## Methanococcus maripaludis pfdA – Prefoldin subunit alpha [Q6LX82]

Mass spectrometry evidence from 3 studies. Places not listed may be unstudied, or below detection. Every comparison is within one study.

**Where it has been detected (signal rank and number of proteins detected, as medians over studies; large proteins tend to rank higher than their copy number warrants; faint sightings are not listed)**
cultured cells [rank 240 of 730 (3 studies, 210 to 450)]
cultured cells (Methanococcus maripaludis with Desulfovibrio vulgaris) [rank 1400 of 3000 (1 study)]

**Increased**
HR2 coculture sample 1000 vs ancestral coculture [syntrophic coculture of Methanococcus maripaludis and Desulfovibrio vulgaris]: 1.9x (n=5)